RDS2 Regulator of drug sensitivity 2 in Saccharomyces cerevisiae [P19541]

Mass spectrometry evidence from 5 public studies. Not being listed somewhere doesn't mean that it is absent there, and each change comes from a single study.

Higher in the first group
  psr1 psr2 double deletion vs wild type [Saccharomyces cerevisiae P1 strain colonies grown 4 days on GMA medium]: quantified only in psr1 psr2 deletion (n=3)
  oleate vs glucose as carbon source [whole cells of Saccharomyces cerevisiae strain BY4741]: 1.8x (n=4)

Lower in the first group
  2 h recovery vs YPE growth, wild type [Saccharomyces cerevisiae cells]: 1.7x (n=3)

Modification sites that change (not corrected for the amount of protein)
  S194 phosphorylation (P19541): nitrogen starvation vs exponential growth, wild type [Saccharomyces cerevisiae wild-type cells grown in synthetic dextrose complete medium]: 2.5x higher (n=6)
  S63 phosphorylation (P19541): starvation vs exponential growth [Saccharomyces cerevisiae BY4741 cells]: 3.8x higher (n=2)
  T196 phosphorylation (P19541): nitrogen starvation vs exponential growth, wild type [Saccharomyces cerevisiae wild-type cells grown in synthetic dextrose complete medium]: 2.2x higher (n=6)